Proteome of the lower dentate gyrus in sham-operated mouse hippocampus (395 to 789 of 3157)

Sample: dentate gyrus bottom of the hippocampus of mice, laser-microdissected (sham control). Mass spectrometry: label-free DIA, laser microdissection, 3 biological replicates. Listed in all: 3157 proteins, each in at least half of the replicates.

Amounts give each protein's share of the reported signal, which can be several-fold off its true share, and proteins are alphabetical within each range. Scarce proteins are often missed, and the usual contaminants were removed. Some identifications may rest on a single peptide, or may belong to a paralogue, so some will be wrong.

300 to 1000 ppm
Cytosolic acyl coenzyme A thioester hydrolase (Acot7); Alpha-actinin-1 (Actn1); Disintegrin and metalloproteinase domain-containing protein 22 (Adam22); S-adenosylhomocysteine hydrolase-like protein 1 (Ahcyl1); Albumin (Alb); Methylmalonate-semialdehyde/malonate-semialdehyde dehydrogenase [acylating], mitochondrial (Aldh6a1); Ankyrin-2 (Ank2); Ankyrin repeat and sterile alpha motif domain-containing protein 1B (Anks1b).
Armadillo repeat-containing protein 1 (Armc1); Isoaspartyl peptidase/L-asparaginase (Asrgl1); Argininosuccinate synthase (Ass1); Copper transport protein ATOX1 (Atox1); V-type proton ATPase subunit D (Atp6v1d); V-type proton ATPase subunit F (Atp6v1f); V-type proton ATPase subunit H (Atp6v1h); D-beta-hydroxybutyrate dehydrogenase, mitochondrial (Bdh1).
Adenylyl cyclase-associated protein 2 (Cap2); T-complex protein 1 subunit gamma (Cct3); Cofilin-2 (Cfl2); Cytosolic non-specific dipeptidase (Cndp2); 2',3'-cyclic-nucleotide 3'-phosphodiesterase (Cnp); CB1 cannabinoid receptor-interacting protein 1 (Cnrip1); Src substrate cortactin (Cttn); Cytochrome b5 type B (Cyb5b).
Cytochrome c1, heme protein, mitochondrial (Cyc1); Disabled homolog 2-interacting protein (Dab2ip); Drebrin-like protein (Dbnl); Probable ATP-dependent RNA helicase DDX5 (Ddx5); GTP-binding protein Di-Ras2 (Diras2); Disks large homolog 2 (Dlg2); Dynamin-2 (Dnm2); Dynamin-3 (Dnm3).
Inactive dipeptidyl peptidase 10 (Dpp10); Dihydropyrimidinase-related protein 4 (Dpysl4); Dihydropyrimidinase-related protein 5 (Dpysl5); Elongation factor 1-alpha 2 (Eef1a2); Elongation factor 1-beta (Eef1b); Elongation factor 1-gamma (Eef1g); Eukaryotic translation initiation factor 4B (Eif4b); Elongin-B (Elob).
Fatty acid-binding protein, brain (Fabp7); Phospholemman (Fxyd1); Rab GDP dissociation inhibitor alpha (Gdi1); Guanine nucleotide-binding protein G(i) subunit alpha-1 (Gnai1); Guanine nucleotide-binding protein G(q) subunit alpha (Gnaq); Guanine nucleotide-binding protein G(I)/G(S)/G(O) subunit gamma-5 (Gng5); G-protein coupled receptor 37-like 1 (Gpr37l1); Glutamate receptor 1 (Gria1).
Glutathione S-transferase A4 (Gsta4); Glutathione S-transferase Mu 5 (Gstm5); Histone H1.0 (H1-0); Histone H1.5 (H1-5); Histone H3.1 (H3c1/H3c2); Hydroxyacyl-coenzyme A dehydrogenase, mitochondrial (Hadh); Trifunctional enzyme subunit beta, mitochondrial (Hadhb); Heterogeneous nuclear ribonucleoprotein M (Hnrnpm).
Heterogeneous nuclear ribonucleoprotein U-like protein 2 (Hnrnpul2); Heterochromatin protein 1-binding protein 3 (Hp1bp3); Endoplasmin (Hsp90b1); Heat shock 70 kDa protein 4 (Hspa4); Isocitrate dehydrogenase [NADP], mitochondrial (Idh2); Isocitrate dehydrogenase [NAD] subunit gamma 1, mitochondrial (Idh3g); Immunoglobulin superfamily member 8 (Igsf8); IQ motif and SEC7 domain-containing protein 1 (Iqsec1).
Inositol-trisphosphate 3-kinase A (Itpka); Importin subunit beta-1 (Kpnb1); Leucine-rich glioma-inactivated protein 1 (Lgi1); Lamin-B2 (Lmnb2); Leukotriene A-4 hydrolase (Lta4h); Lymphocyte antigen 6H (Ly6h); Dual specificity mitogen-activated protein kinase kinase 1 (Map2k1); Microtubule-associated protein RP/EB family member 3 (Mapre3).
Microtubule-associated protein tau (Mapt); Calcium uniporter protein, mitochondrial (Mcu); MAGUK p55 subfamily member 2 (Mpp2); Myosin-10 (Myh10); Unconventional myosin-Va (Myo5a); Alpha-soluble NSF attachment protein (Napa); Cytochrome c oxidase subunit NDUFA4 (Ndufa4); NADH dehydrogenase [ubiquinone] 1 alpha subcomplex subunit 5 (Ndufa5).
NADH dehydrogenase [ubiquinone] 1 beta subcomplex subunit 7 (Ndufb7); Ubiquitin-like protein NEDD8 (Nedd8); Na(+)/H(+) exchange regulatory cofactor NHE-RF1 (Nherf1); Protein NipSnap homolog 2 (Nipsnap2); Non-POU domain-containing octamer-binding protein (Nono); GTPase NRas (Nras); Neuronal cell adhesion molecule (Nrcam); Neurotrimin (Ntm).
Cleavage and polyadenylation specificity factor subunit 5 (Nudt21); Oxidation resistance protein 1 (Oxr1); Polyadenylate-binding protein 1 (Pabpc1); Profilin-1 (Pfn1); Glycerol-3-phosphate phosphatase (Pgp); PHD finger protein 20-like protein 1 (Phf20l1); PHD finger protein 24 (Phf24); Phytanoyl-CoA hydroxylase-interacting protein (Phyhip).
Phosphatidylinositol 4-kinase alpha (Pi4ka); Mitochondrial-processing peptidase subunit beta (Pmpcb); Inorganic pyrophosphatase (Ppa1); Serine/threonine-protein phosphatase PP1-gamma catalytic subunit (Ppp1cc); Serine/threonine-protein phosphatase 2B catalytic subunit beta isoform (Ppp3cb); cAMP-dependent protein kinase type I-beta regulatory subunit (Prkar1b); Proline-rich transmembrane protein 2 (Prrt2); Proteasome subunit alpha type-3 (Psma3).
Proteasome subunit beta type-1 (Psmb1); Proteasome subunit beta type-6 (Psmb6); Proteasome subunit beta type-7 (Psmb7); Protein-tyrosine kinase 2-beta (Ptk2b); Transcriptional activator protein Pur-alpha (Pura); Ras-related protein Rab-14 (Rab14); Ras-related protein Rab-3B (Rab3b); Ras-related protein Ral-B (Ralb).
Rho-related GTP-binding protein RhoB (Rhob); 2-iminobutanoate/2-iminopropanoate deaminase (Rida); Protein rogdi homolog (Rogdi); Large ribosomal subunit protein uL1 (Rpl10a); Large ribosomal subunit protein eL22 (Rpl22); Large ribosomal subunit protein uL23 (Rpl23a); Large ribosomal subunit protein eL29 (Rpl29); Large ribosomal subunit protein eL31 (Rpl31).
Large ribosomal subunit protein eL34 (Rpl34); Large ribosomal subunit protein eL33 (Rpl35a); Large ribosomal subunit protein uL4 (Rpl4); Large ribosomal subunit protein uL18 (Rpl5); Large ribosomal subunit protein eL8 (Rpl7a); Large ribosomal subunit protein uL10 (Rplp0); Small ribosomal subunit protein uS8 (Rps15a); Small ribosomal subunit protein uS5 (Rps2).
Small ribosomal subunit protein eS21 (Rps21); Small ribosomal subunit protein eS25 (Rps25); Small ribosomal subunit protein eS28 (Rps28); Small ribosomal subunit protein eS6 (Rps6); Neuronal-specific septin-3 (Septin3); Endophilin-B2 (Sh3glb2); Tyrosine-protein phosphatase non-receptor type substrate 1 (Sirpa); Solute carrier family 12 member 5 (Slc12a5).
Sodium/calcium exchanger 2 (Slc8a2); U1 small nuclear ribonucleoprotein 70 kDa (Snrnp70); Small nuclear ribonucleoprotein F (Snrpf); Protein SON (Son); SRC kinase signaling inhibitor 1 (Srcin1); Sorcin (Sri); Syntaxin-1A (Stx1a); Activated RNA polymerase II transcriptional coactivator p15 (Sub1).
Synaptic vesicle glycoprotein 2B (Sv2b); Transaldolase (Taldo1); Splicing factor U2AF 35 kDa subunit (U2af1); Cytochrome b-c1 complex subunit 6, mitochondrial (Uqcrh); Ubiquitin carboxyl-terminal hydrolase 5 (Usp5); Vacuolar protein sorting-associated protein VTA1 homolog (Vta1).

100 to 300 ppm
Alanine--tRNA ligase, cytoplasmic (Aars1); Palmitoyl-protein thioesterase ABHD10, mitochondrial (Abhd10); Abl interactor 1 (Abi1); Active breakpoint cluster region-related protein (Abr); Alpha-actinin-2 (Actn2); Actin-related protein 3B (Actr3b); Mitochondrial inner membrane m-AAA protease component AFG3L2 (Afg3l2); Arf-GAP with GTPase, ANK repeat and PH domain-containing protein 2 (Agap2); Adenosylhomocysteinase (Ahcy); Activator of 90 kDa heat shock protein ATPase homolog 1 (Ahsa1); GTP:AMP phosphotransferase AK3, mitochondrial (Ak3); Aldo-keto reductase family 1 member A1 (Akr1a1); Cytosolic 10-formyltetrahydrofolate dehydrogenase (Aldh1l1); Aldehyde dehydrogenase, mitochondrial (Aldh2); Succinate-semialdehyde dehydrogenase, mitochondrial (Aldh5a1); Alpha-aminoadipic semialdehyde dehydrogenase (Aldh7a1); 4-trimethylaminobutyraldehyde dehydrogenase (Aldh9a1); Acidic leucine-rich nuclear phosphoprotein 32 family member B (Anp32b); Annexin A11 (Anxa11); Annexin A2 (Anxa2); Annexin A7 (Anxa7).
AP-3 complex subunit beta-2 (Ap3b2); Rho guanine nucleotide exchange factor 2 (Arhgef2); PRA1 family protein 3 (Arl6ip5); Sodium/potassium-transporting ATPase subunit beta-2 (Atp1b2); V-type proton ATPase subunit S1 (Atp6ap1); V-type proton ATPase subunit C 1 (Atp6v1c1); Methylglutaconyl-CoA hydratase, mitochondrial (Auh); Beta-1,4 N-acetylgalactosaminyltransferase 2 (B4galnt2); BAR/IMD domain-containing adapter protein 2 (Baiap2); Barrier-to-autointegration factor (Banf1); Myc box-dependent-interacting protein 1 (Bin1); Protein bassoon (Bsn); Calcium/calmodulin-dependent protein kinase type II subunit delta (Camk2d); Calcium/calmodulin-dependent protein kinase type II subunit gamma (Camk2g); Calnexin (Canx); Adenylyl cyclase-associated protein 1 (Cap1); Centriole, cilia and spindle-associated protein (Ccsap); T-complex protein 1 subunit delta (Cct4); Cadherin-2 (Cdh2); CUGBP Elav-like family member 1 (Celf1); CUGBP Elav-like family member 2 (Celf2).
Cell cycle exit and neuronal differentiation protein 1 (Cend1); Centromere protein V (Cenpv); MICOS complex subunit Mic19 (Chchd3); MICOS complex subunit Mic25 (Chchd6); ATP-dependent Clp protease proteolytic subunit, mitochondrial (Clpp); UMP-CMP kinase (Cmpk1); Collagen alpha-1(I) chain (Col1a1); COP9 signalosome complex subunit 3 (Cops3); COP9 signalosome complex subunit 7a (Cops7a); Coronin-1B (Coro1b); Coronin-1C (Coro1c); Copine-9 (Cpne9/Cpne5/Cpne8); Ketimine reductase mu-crystallin (Crym); Chondroitin sulfate proteoglycan 5 (Cspg5); Catenin alpha-2 (Ctnna2); Cytoplasmic FMR1-interacting protein 2 (Cyfip2); Aspartate--tRNA ligase, cytoplasmic (Dars1); Drebrin (Dbn1); Serine/threonine-protein kinase DCLK1 (Dclk1); Dynactin subunit 2 (Dctn2); ATP-dependent RNA helicase DDX1 (Ddx1).
Probable ATP-dependent RNA helicase DDX41 (Ddx41); Disks large homolog 1 (Dlg1); Disks large-associated protein 1 (Dlgap1); DmX-like protein 2 (Dmxl2); DnaJ homolog subfamily A member 2 (Dnaja2); Dedicator of cytokinesis protein 4 (Dock4); Dihydropyrimidinase-related protein 3 (Dpysl3); Dynein light chain 2, cytoplasmic (Dynll2); Dynein light chain roadblock-type 1 (Dynlrb1); Enoyl-CoA hydratase, mitochondrial (Echs1); Eukaryotic translation initiation factor 2 subunit 1 (Eif2s1); Eukaryotic initiation factor 4A-III (Eif4a3); Eukaryotic translation initiation factor 4H (Eif4h); ELMO domain-containing protein 1 (Elmod1); EPM2A-interacting protein 1 (Epm2aip1); Enhancer of rudimentary homolog (Erh); S-formylglutathione hydrolase (Esd); Electron transfer flavoprotein subunit beta (Etfb); Fatty acid synthase (Fasn); Ubiquitin-like FUBI-ribosomal protein eS30 fusion protein (Fau); rRNA 2'-O-methyltransferase fibrillarin (Fbl).
F-box only protein 2 (Fbxo2); Formin-binding protein 1 (Fnbp1); Far upstream element-binding protein 1 (Fubp1); Gamma-aminobutyric acid receptor subunit alpha-1 (Gabra1); Neutral alpha-glucosidase AB (Ganab); Glycine--tRNA ligase (Gars1); ATPase GET3 (Get3); ARF GTPase-activating protein GIT1 (Git1); Glia maturation factor beta (Gmfb); Guanine nucleotide-binding protein subunit alpha-11 (Gna11); Guanine nucleotide-binding protein G(s) subunit alpha isoforms short (Gnas); Gephyrin (Gphn); G protein-regulated inducer of neurite outgrowth 1 (Gprin1); Glyoxylate reductase/hydroxypyruvate reductase (Grhpr); Metabotropic glutamate receptor 1 (Grm1); Metabotropic glutamate receptor 2 (Grm2); Glycogen synthase kinase-3 beta (Gsk3b); Glutathione synthetase (Gss); Glutathione S-transferase P 1 (Gstp1); Histone H2B type 3-B (H2bc26/H2bu2); Trifunctional enzyme subunit alpha, mitochondrial (Hadha).
Histidine--tRNA ligase, cytoplasmic (Hars1); Hepatoma-derived growth factor (Hdgf); Hepatic and glial cell adhesion molecule (Hepacam); Adenosine 5'-monophosphoramidase HINT1 (Hint1); High mobility group protein B1 (Hmgb1); Heterogeneous nuclear ribonucleoprotein A1 (Hnrnpa1); Heterogeneous nuclear ribonucleoprotein D0 (Hnrnpd); Hippocalcin-like protein 4 (Hpcal4); Heat shock 70 kDa protein 4L (Hspa4l); Isoleucine--tRNA ligase, mitochondrial (Iars2); Interleukin enhancer-binding factor 2 (Ilf2); BTB/POZ domain-containing protein KCTD12 (Kctd12); BTB/POZ domain-containing protein KCTD4 (Kctd4); KH domain-containing, RNA-binding, signal transduction-associated protein 1 (Khdrbs1); Kinesin-like protein KIF2A (Kif2a); Mitochondrial proton/calcium exchanger protein (Letm1); Prelamin-A/C (Lmna); Protein MAL2 (Mal2); Mitogen-activated protein kinase 3 (Mapk3); MARCKS-related protein (Marcksl1); NAD-dependent malic enzyme, mitochondrial (Me2).
MOB-like protein phocein (Mob4); Myelin-oligodendrocyte glycoprotein (Mog); Ras-related protein M-Ras (Mras); Cytochrome b (Mt-Cyb); Myosin regulatory light chain 12B (Myl12b); Myosin light polypeptide 6 (Myl6); Nucleosome assembly protein 1-like 4 (Nap1l4); Beta-soluble NSF attachment protein (Napb); Gamma-soluble NSF attachment protein (Napg); Neurobeachin (Nbea); Protein NDRG3 (Ndrg3); NADH dehydrogenase [ubiquinone] 1 alpha subcomplex subunit 2 (Ndufa2); NADH dehydrogenase [ubiquinone] 1 alpha subcomplex subunit 3 (Ndufa3); NADH dehydrogenase [ubiquinone] 1 alpha subcomplex subunit 6 (Ndufa6); NADH dehydrogenase [ubiquinone] 1 alpha subcomplex subunit 8 (Ndufa8); NADH dehydrogenase [ubiquinone] 1 beta subcomplex subunit 10 (Ndufb10); NADH dehydrogenase [ubiquinone] 1 beta subcomplex subunit 5, mitochondrial (Ndufb5); NADH dehydrogenase [ubiquinone] iron-sulfur protein 4, mitochondrial (Ndufs4); NADH dehydrogenase [ubiquinone] iron-sulfur protein 8, mitochondrial (Ndufs8); Adaptin ear-binding coat-associated protein 1 (Necap1); Neuroligin-3 (Nlgn3).
Glycylpeptide N-tetradecanoyltransferase 1 (Nmt1); NSFL1 cofactor p47 (Nsfl1c); 5'-nucleotidase domain-containing protein 3 (Nt5dc3); Nuclear ubiquitous casein and cyclin-dependent kinase substrate 1 (Nucks1); Nuclear transport factor 2 (Nutf2); UDP-N-acetylglucosamine--peptide N-acetylglucosaminyltransferase 110 kDa subunit (Ogt); Noelin (Olfm1); Dynamin-like GTPase OPA1, mitochondrial (Opa1); Protein disulfide-isomerase (P4hb); Protein PALS2 (Pals2); Pyruvate carboxylase, mitochondrial (Pc); Propionyl-CoA carboxylase alpha chain, mitochondrial (Pcca); Dual specificity calcium/calmodulin-dependent 3',5'-cyclic nucleotide phosphodiesterase 1B (Pde1b); Pyridoxal kinase (Pdxk); Astrocytic phosphoprotein PEA-15 (Pea15); Membrane-associated progesterone receptor component 2 (Pgrmc2); Phytanoyl-CoA hydroxylase-interacting protein-like (Phyhipl); Membrane-associated phosphatidylinositol transfer protein 2 (Pitpnm2); Plectin (Plec); Phospholipid phosphatase 3 (Plpp3); Peptidyl-prolyl cis-trans isomerase B (Ppib).
Peptidyl-prolyl cis-trans isomerase D (Ppid); PRA1 family protein 2 (Praf2); cAMP-dependent protein kinase type II-beta regulatory subunit (Prkar2b); Glucosidase 2 subunit beta (Prkcsh); Proline-rich transmembrane protein 1 (Prrt1); Phosphoserine aminotransferase (Psat1); PC4 and SFRS1-interacting protein (Psip1); Proteasome subunit alpha type-2 (Psma2); Proteasome subunit alpha type-4 (Psma4); Proteasome subunit alpha type-5 (Psma5); Proteasome subunit alpha type-7 (Psma7); 26S proteasome regulatory subunit 4 (Psmc1); 26S proteasome regulatory subunit 6B (Psmc4); 26S proteasome non-ATPase regulatory subunit 3 (Psmd3); Paraspeckle component 1 (Pspc1); Serine/threonine-protein phosphatase 2A activator (Ptpa); Receptor-type tyrosine-protein phosphatase alpha (Ptpra); Receptor-type tyrosine-protein phosphatase delta (Ptprd); Receptor-type tyrosine-protein phosphatase S (Ptprs); Ras-related protein Rab-1A (Rab1a); Ras-related protein Rab-2A (Rab2a).
Small ribosomal subunit protein RACK1 (Rack1); Ras-related protein Ral-A (Rala); Rap1 GTPase-GDP dissociation stimulator 1 (Rap1gds1); Ras-related protein Rap-2b (Rap2b); Regulator of G-protein signaling 7 (Rgs7); Transforming protein RhoA (Rhoa); Mitochondrial Rho GTPase 1 (Rhot1); Rabphilin-3A (Rph3a); Large ribosomal subunit protein uL16 (Rpl10); Large ribosomal subunit protein uL5 (Rpl11); Large ribosomal subunit protein uL14 (Rpl23); Large ribosomal subunit protein eL24 (Rpl24); Large ribosomal subunit protein uL24 (Rpl26); Large ribosomal subunit protein eL27 (Rpl27); Large ribosomal subunit protein eL28 (Rpl28); Large ribosomal subunit protein eL30 (Rpl30); Small ribosomal subunit protein uS17 (Rps11); Small ribosomal subunit protein eS17 (Rps17); Small ribosomal subunit protein eS19 (Rps19); Small ribosomal subunit protein uS10 (Rps20); Small ribosomal subunit protein eS27 (Rps27).
Small ribosomal subunit protein eS1 (Rps3a); Small ribosomal subunit protein uS7 (Rps5); Small ribosomal subunit protein eS8 (Rps8); RNA-splicing ligase RtcB homolog (Rtcb); Reticulon-4 (Rtn4); Protein S100-A11 (S100a11); Secernin-1 (Scrn1); Septin-11 (Septin11); Septin-8 (Septin8); Protein SET (Set); Sideroflexin-1 (Sfxn1); Adapter Sh3bgrl (Sh3bgrl); S-phase kinase-associated protein 1 (Skp1); Solute carrier family 12 member 6 (Slc12a6); Solute carrier family 2, facilitated glucose transporter member 1 (Slc2a1); Small nuclear ribonucleoprotein Sm D2 (Snrpd2); Small nuclear ribonucleoprotein Sm D3 (Snrpd3); NHP2-like protein 1 (Snu13); Sorting nexin-12 (Snx12); Spectrin beta chain, erythrocytic (Sptb); Hsc70-interacting protein (St13).
Stathmin (Stmn1); Synaptopodin (Synpo); Thiamine-triphosphatase (Thtpa); Mitochondrial import inner membrane translocase subunit Tim10 (Timm10); Mitochondrial import inner membrane translocase subunit Tim9 (Timm9); Mitochondrial import receptor subunit TOM20 homolog (Tomm20); Tubulin polymerization-promoting protein (Tppp); Trafficking protein particle complex subunit 3 (Trappc3); Ubiquitin-conjugating enzyme E2 D3 (Ube2d3/Ube2d2); SUMO-conjugating enzyme UBC9 (Ube2i); Cytochrome b-c1 complex subunit 9 (Uqcr10); Vesicle-associated membrane protein-associated protein A (Vapa); Versican core protein (Vcan); Non-selective voltage-gated ion channel VDAC3 (Vdac3).